Os05g0436100 Os05g0436100 protein, Oryza sativa [A0A0P0WMV7]

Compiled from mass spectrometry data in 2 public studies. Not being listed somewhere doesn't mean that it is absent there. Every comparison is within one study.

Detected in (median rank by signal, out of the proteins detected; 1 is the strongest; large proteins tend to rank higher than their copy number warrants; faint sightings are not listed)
seed | rank 3100 of 6000 (1 study)
leaf | rank 4500 of 7700 (2 studies, 3900 to 5100)

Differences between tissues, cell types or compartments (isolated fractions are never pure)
seed vs leaf [Oryza sativa]: 1.7-fold higher (n=3)